Oryza sativa 4-coumarate--CoA ligase (OsJ_35359)

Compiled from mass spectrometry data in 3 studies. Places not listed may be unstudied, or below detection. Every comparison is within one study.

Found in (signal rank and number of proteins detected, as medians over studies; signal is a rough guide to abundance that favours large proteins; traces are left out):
leaf; no. 1000 of 7500 (3 studies, 550 to 2400)
seed; no. 4100 of 6000 (1 study)

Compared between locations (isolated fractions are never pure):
seed vs leaf [Oryza sativa]: 2.9× lower (n=3)